Canis lupus 40S ribosomal protein S15 (RPS15) [F1Q1T5]

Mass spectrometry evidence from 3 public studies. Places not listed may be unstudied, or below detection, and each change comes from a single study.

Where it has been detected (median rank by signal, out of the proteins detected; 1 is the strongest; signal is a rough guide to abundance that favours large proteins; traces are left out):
* endothelial colony-forming cells  #1200 of 7200 (1 study)

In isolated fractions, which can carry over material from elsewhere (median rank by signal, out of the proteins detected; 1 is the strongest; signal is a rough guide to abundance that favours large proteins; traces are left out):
* dog uterine stromal cells, extracellular vesicles  #270 of 2200 (1 study)
* duodenum, mucus  #610 of 3300 (1 study)
* ileum, mucus  #790 of 3100 (1 study)